**TMEM38B Transmembrane protein 38B in Sus scrofa [A0A286ZVK0]**

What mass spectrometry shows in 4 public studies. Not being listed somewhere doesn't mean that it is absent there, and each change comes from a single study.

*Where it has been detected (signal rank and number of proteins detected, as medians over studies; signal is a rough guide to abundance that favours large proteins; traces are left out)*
* sperm — no. 370 of 1700 (1 study)
* sperm — no. 620 of 1800 (1 study)
* pancreatic ductal organoids — no. 5000 of 8300 (1 study)

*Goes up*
* 6 months vs 0 months old, large-body Lijiang pigs, in longissimus dorsi muscle of large-body Lijiang pigs: 2.6-fold (n=3)
* 6 months vs 0 months old, small-body Lijiang pigs, in longissimus dorsi muscle of small-body Lijiang pigs: 2.6-fold (n=3)